ISLR2 (Immunoglobulin superfamily containing leucine-rich repeat protein 2), Homo sapiens

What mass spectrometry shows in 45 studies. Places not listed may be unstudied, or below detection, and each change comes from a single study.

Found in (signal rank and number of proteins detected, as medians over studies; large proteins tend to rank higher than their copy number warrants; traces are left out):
COR-L24 cells: no. 1300 of 8500 (1 study)
iPSC-derived neurons: no. 1500 of 8100 (3 studies, 56 to 1600)
induced neurons: no. 1500 of 7600 (3 studies, 700 to 2100)
dorsal subventricular zone: no. 500 of 770 (1 study)
subplate: no. 530 of 830 (1 study)
cerebrospinal fluid: no. 570 of 950 (6 studies, 350 to 1000)
iPSC-derived dopaminergic neurons: no. 2300 of 8800 (1 study)
iPSC-derived cortical neurons: no. 2200 of 5500 (2 studies, 690 to 3700)
neurons: no. 2300 of 5800 (1 study)
cerebral organoids: no. 2600 of 7200 (4 studies, 1500 to 4000)
telencephalic organoids: no. 2500 of 5900 (1 study)
iPSC-derived neural cells: no. 3000 of 8300 (1 study)
midbrain organoids: no. 2700 of 6300 (1 study)
double-positive cells: no. 2700 of 5800 (1 study)
cortical organoids: no. 2800 of 6100 (1 study)
Merkel cell carcinoma xenograft tumor (Homo sapiens with Mus musculus): no. 3800 of 11000 (1 study)
brain organoids (Homo sapiens with Oropouche virus): no. 3000 of 5200 (1 study)
brain: no. 2600 of 3800 (1 study)
perirhinal cortex: no. 3000 of 4900 (1 study)
prefrontal cortex: no. 4200 of 8500 (1 study)
medulloblastoma: no. 4200 of 8200 (1 study)
medulloblastoma tumor: no. 4300 of 8300 (1 study)
SH-SY5Y cells: no. 4200 of 7300 (4 studies, 3500 to 5800)
TT cells: no. 4400 of 8100 (1 study)
hippocampal graft (Homo sapiens with Mus musculus): no. 4400 of 7600 (1 study)
MAST109 cells: no. 5000 of 8700 (1 study)
Mast97 cells: no. 5100 of 8700 (1 study)
induced pluripotent stem cells: no. 5300 of 7800 (1 study)

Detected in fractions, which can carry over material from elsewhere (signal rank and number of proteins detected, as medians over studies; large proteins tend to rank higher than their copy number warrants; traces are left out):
fetal cortex cerebroids, insoluble extracellular matrix fraction: no. 380 of 2500 (1 study)
NBL-S cells, plasma membrane: no. 860 of 4800 (1 study)
neuroblastoma xenograft, plasma membrane: no. 1100 of 4400 (1 study)
NB-EBC1 cells, plasma membrane: no. 1200 of 5000 (1 study)

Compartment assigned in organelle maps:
plasma membrane: iNeurons

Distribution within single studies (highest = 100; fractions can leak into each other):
BT-549 cells 100, HCC1937 cells 14, HCC2157 cells 13, SUM185PE cells 12, down to MDA-MB-231 cells 10
COR-L24 cells 100, TT cells 13

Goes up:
development group (neonates and infants) vs children and adults — brain microvessels isolated from post-mortem human cortex — 6.6× (n=10)
day 25 vs day 0 of differentiation — human cerebral organoids derived from stem cells — 1.6× (n=4)
day 43 vs day 0 of differentiation — human cerebral organoids derived from stem cells — 1.4× (n=4)
day 70 vs day 0 of differentiation — human cerebral organoids derived from stem cells — 2.7× (n=4)
day 120 vs day 0 of differentiation — human cerebral organoids derived from stem cells — 3.7× (n=4)
cortical organoids (IDMA medium) vs undifferentiated iPSCs — 10-week cortical organoids differentiated from human induced pluripotent stem cells vs human induced pluripotent stem cells (UCLiOO017-A-1 line) — quantified only in IDMA organoid (n=3)
cortical organoids (BrainPhys medium) vs undifferentiated iPSCs — 10-week cortical organoids differentiated from human induced pluripotent stem cells vs human induced pluripotent stem cells (UCLiOO017-A-1 line) — quantified only in BrainPhys organoid (n=3)
14 days of differentiation (PBS) vs undifferentiated — human neural stem cells differentiated in culture for 14 days vs human neural stem cells in culture — 6.3× (n=3)
Ngn2-induced neurons (18 days) vs hiPSCs — human hiPSC-derived Ngn2-induced neurons vs human hiPSCs — 54× (n=2)
9 days of differentiation vs undifferentiated iPSCs — human iPSC-derived NGN2-induced glial-free excitatory neurons (igNeurons) differentiated from iPSCs — quantified only in Day 9 (n=3)
day 40 neurons vs undifferentiated iPSCs — human iPSC-derived NGN2-induced glial-free excitatory neurons (igNeurons) differentiated from iPSCs — quantified only in Day 40 (n=3)
day 7 of neuronal induction vs undifferentiated iPSCs — human iPSC-derived cells carrying doxycycline-inducible NGN2, cultured feeder-free — 12× (n=3)
day 14 of neuronal induction vs undifferentiated iPSCs — human iPSC-derived cells carrying doxycycline-inducible NGN2, cultured feeder-free — 13× (n=3)
day 15 of differentiation vs day 0, wild type — human LUHMES cells differentiated towards neurons in culture — quantified only in WT day 15 (n=3)
differentiation time point 10 vs time point 1 — human iPSC-derived patterned motor neurons — 15× (n=2)
differentiated vs undifferentiated, wild type — human SH-SY5Y neuroblastoma cells — 9.2× (n=3)
FT671 vs DMSO, undifferentiated — human SH-SY5Y neuroblastoma cells — quantified only in Undiff FT671 (n=3)
day 60 vs day 40 — intact dorsal forebrain-enriched telencephalic organoids grown from human H9 embryonic stem cells — 1.6× (n=3)

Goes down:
prototypic OROV BeAn infection vs mock — brain organoids derived from human induced pluripotent stem cells — quantified only in Mock (n=3)
novel reassortant OROV infection vs mock — brain organoids derived from human induced pluripotent stem cells — 4.5× (n=3)
day 7 of neuronal differentiation vs undifferentiated iPSCs — human KOLF2.1J iPSCs differentiated into neurons in culture — 2.2× (n=5)
day 10 of neuronal differentiation vs undifferentiated iPSCs — human KOLF2.1J iPSCs differentiated into neurons in culture — 3× (n=5)
day 14 of neuronal differentiation vs undifferentiated iPSCs — human KOLF2.1J iPSCs differentiated into neurons in culture — 4× (n=5)
day 21 of neuronal differentiation vs undifferentiated iPSCs — human KOLF2.1J iPSCs differentiated into neurons in culture — 11× (n=5)
day 28 of neuronal differentiation vs undifferentiated iPSCs — human KOLF2.1J iPSCs differentiated into neurons in culture — 13× (n=5)
HSV-1 (MOI 0.1, 5 days) vs mock infection — human iPSC-derived (KOLF2.1J) neurons differentiated for 21 days — 1.6× (n=3)
HSV-1 (MOI 1, 5 days) vs mock infection — human iPSC-derived (KOLF2.1J) neurons differentiated for 21 days — 2.4× (n=3)

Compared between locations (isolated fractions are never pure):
hSYN1::dTomato+ neurons vs SOX2::EGFP+ progenitors at day 40 — Homo sapiens — 3.1× higher (n=3)
hSYN1::dTomato+ neurons vs SOX2::EGFP+ progenitors at day 60 — Homo sapiens — 2.3× higher (n=3)
hSYN1::dTomato+ neurons vs SOX2::EGFP+ progenitors at day 90 — Homo sapiens — 1.8× higher (n=3)
hSYN1::dTomato+ neurons vs SOX2::EGFP+ progenitors at day 120 — Homo sapiens — 2.1× higher (n=3)